**CKA2 (Casein kinase II subunit alpha-2) in Arabidopsis thaliana**

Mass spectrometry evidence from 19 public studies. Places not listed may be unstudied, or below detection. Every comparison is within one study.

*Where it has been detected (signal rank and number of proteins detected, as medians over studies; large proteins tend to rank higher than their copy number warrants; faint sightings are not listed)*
• mature pollen | #490 of 3700 (1 study)
• cell suspension culture | #940 of 4800 (1 study)
• seed | #2100 of 7800 (1 study)
• root | #2400 of 6200 (2 studies, 2300 to 2500)
• leaf | #2100 of 4300 (1 study)
• seedling | #3000 of 6000 (4 studies, 2200 to 4700)
• whole plant | #2800 of 4300 (3 studies, 1300 to 6900)

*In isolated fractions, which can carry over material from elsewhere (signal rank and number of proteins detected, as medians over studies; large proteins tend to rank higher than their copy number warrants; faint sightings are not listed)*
• inflorescence, nuclei-enriched extract | #720 of 3200 (1 study)
• cultured cells, clathrin-coated vesicles | #760 of 3400 (1 study)

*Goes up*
• 10 mM KNO3 vs 1 mM KNO3, in anac mutant, in roots of 11-day-old Arabidopsis thaliana seedlings: 1.5× (n=3)

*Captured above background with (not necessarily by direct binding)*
• NRPD1-3xFLAG pull-down vs nrpd1-3 mutant without tag, in anti-FLAG pull-downs from flowers of Arabidopsis thaliana: 5.4× (n=3)
• YFP-RH3 pull-down vs untransformed control, Pst DC3000 (HopZ1a) inoculated, in anti-GFP pull-downs from leaves of adult Arabidopsis thaliana plants inoculated with Pseudomonas syringae pv. tomato DC3000 (HopZ1a): 3.1× (n=3)
• ACINUS-VENUS-TurboID pull-down vs YFP-TurboID control pull-down, in anti-GFP pull-downs from nucleus-enriched extracts of 10-day-old Arabidopsis thaliana seedlings: quantified only in ACINUS bait (n=3)
• TurboID-ROP6 pull-down vs TurboID-YFP alone, both IAA-treated, in streptavidin pull-downs from 7-day-old Arabidopsis thaliana seedlings expressing TurboID-Venus-ROP6 vs streptavidin pull-downs from 7-day-old Arabidopsis thaliana seedlings expressing TurboID-YFP: 3.6× (n=3)